# Urine metabolites in the last week of life versus more than 12 weeks before death in human lung cancer (negative ion mode)

Urine from patients with incurable lung cancer, collected in hospitals and hospices, was compared between those whose final sample came within a week of death and those whose final sample came more than twelve weeks before death. The two groups are different patients. Samples were spot collections without control of diet or correction for urine concentration.

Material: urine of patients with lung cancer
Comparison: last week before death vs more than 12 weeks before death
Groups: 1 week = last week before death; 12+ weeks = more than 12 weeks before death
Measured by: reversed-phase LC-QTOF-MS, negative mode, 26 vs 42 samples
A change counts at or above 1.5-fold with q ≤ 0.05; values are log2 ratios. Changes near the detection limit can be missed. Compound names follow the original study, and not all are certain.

Of 243 compounds tested, 13 were higher and 15 lower in “1 week” than in “12+ weeks”.

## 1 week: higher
Metabolite	Log2 ratio
Sarcosine	+2.6
3-Methylglutaric acid	+1.5
Carnitine	+1.4
3-Hydroxybenzaldehyde	+1.1
Glucose 6-phosphate	+1.0
Inosine	+0.8
Hypoxanthine	+0.8
Guanosine	+0.8
Dihydrofolic acid	+0.8
Vanillylmandelic acid	+0.7
2',4'-Dihydroxyacetophenone	+0.7
Allotetrahydrocortisol	+0.7
2,3-Pyridinedicarboxylic acid	+0.7

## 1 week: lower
Name	Log2 ratio
Quinic acid	-2.9
Ferulic acid	-1.7
Tyrosol	-1.6
Dihydroxyacetone phosphate	-1.4
Phosphoenolpyruvic acid	-1.2
Methyl N-(2-methylbutyryl)glycine	-1.1
Theophylline	-0.9
Shikimic acid	-0.8
Glucosamine	-0.8
3,4-Dihydroxyphenylacetic acid	-0.8
Trigonelline	-0.8
FAD	-0.7
Serine	-0.6
Homovanillic acid	-0.6
Lyxose	-0.6

Food-derived compounds such as quinic acid, ferulic acid, trigonelline, theophylline and shikimic acid are lower close to death, consistent with falling oral intake. Sarcosine and carnitine rise, as do the purine breakdown products inosine and hypoxanthine. Patients near death also receive different medications and fluids, which can alter urine composition.